Os04g0501000 (Os04g0501000 protein), Oryza sativa

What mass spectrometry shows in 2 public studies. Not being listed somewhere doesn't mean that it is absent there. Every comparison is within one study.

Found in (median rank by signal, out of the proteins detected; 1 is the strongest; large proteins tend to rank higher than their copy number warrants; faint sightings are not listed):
* shoot — rank 240 of 4300 (1 study)
* shoot (Oryza sativa with Rhizoctonia solani) — rank 260 of 4300 (1 study)
* leaf — rank 3700 of 10000 (1 study)

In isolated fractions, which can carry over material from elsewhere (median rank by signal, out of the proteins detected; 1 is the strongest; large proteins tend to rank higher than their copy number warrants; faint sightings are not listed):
* shoot, extracellular vesicles — rank 390 of 3900 (1 study)
* shoot, extracellular vesicles (Oryza sativa with Rhizoctonia solani) — rank 570 of 3300 (1 study)